# PF3D7_1121000, Palmitoyltransferase in Plasmodium falciparum

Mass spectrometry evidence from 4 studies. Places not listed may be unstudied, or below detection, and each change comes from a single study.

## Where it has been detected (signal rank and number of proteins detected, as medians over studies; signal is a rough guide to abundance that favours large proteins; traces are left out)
  gametocytes | rank 2100 of 4300 (1 study)
  cultured cells | rank 2200 of 3800 (2 studies)
  asexual blood stage (Plasmodium falciparum with Homo sapiens) | rank 3900 of 5900 (1 study)

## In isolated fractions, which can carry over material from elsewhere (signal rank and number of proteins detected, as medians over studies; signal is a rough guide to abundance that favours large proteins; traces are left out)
  gametocytes, 25-35% sucrose fraction | rank 380 of 1600 (1 study)